== Uncharacterized protein YecJ (yecJ), Escherichia coli ==

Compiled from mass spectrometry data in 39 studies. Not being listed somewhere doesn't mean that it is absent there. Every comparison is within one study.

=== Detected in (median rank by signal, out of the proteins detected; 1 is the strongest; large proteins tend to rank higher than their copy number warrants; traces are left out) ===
• cultured cells (Escherichia coli with Escherichia virus T7) — rank 900 of 2700 (1 study)
• cultured cells — rank 1000 of 2000 (32 studies, middle half 760 to 1300)
• cultured cells (Escherichia coli with Eggerthella lenta) — rank 890 of 1300 (1 study)
• biofilm — rank 1500 of 2400 (1 study)

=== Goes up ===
• aerobic vs anaerobic growth, wild type [uropathogenic Escherichia coli CFT073 cells grown in MOPS glucose minimal medium]: 1.6× (n=3)
• hfq deletion vs wild type [Escherichia coli K-12 MG1655 cells grown in Gutnick minimal medium and nitrogen-starved for 24 h]: 2× (n=3)
• tusA deletion vs wild type [Escherichia coli BW25113 cells grown anaerobically in LB with nitrate]: 1.8× (n=3)
• mnmA deletion vs wild type [Escherichia coli BW25113 cells grown anaerobically in LB with nitrate]: 1.6× (n=3)

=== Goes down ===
• L31 deletion vs wild type [Escherichia coli K-12 MG1655 cells]: 1.5× (n=3)
• norvaline added vs no addition, editing-deficient IleRS with clpB deletion [Escherichia coli K-12 cells]: 1.6× (n=4)
• combined ettA, uup, yheS and ybiT deletion vs wild type [Escherichia coli BW25113 total proteome]: 1.9× (n=2)
• human serum vs RPMI medium, 2 h [Escherichia coli clinical strain MS14387 cells]: 1.7× (n=6)
• sdsR deletion vs wild type [Escherichia coli K-12 MG1655 cells grown in Gutnick minimal medium and nitrogen-starved for 24 h]: 2× (n=3)
• 5x rnpA49 amplification vs rnpA49 parent, both at 30 C [Escherichia coli K-12 MG1655 cultures]: 1.6× (n=2)

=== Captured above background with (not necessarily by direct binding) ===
• Resc4 pull-down vs column without bait [soluble lysate of Escherichia coli on Ni-NTA columns]: 5.7× (n=2)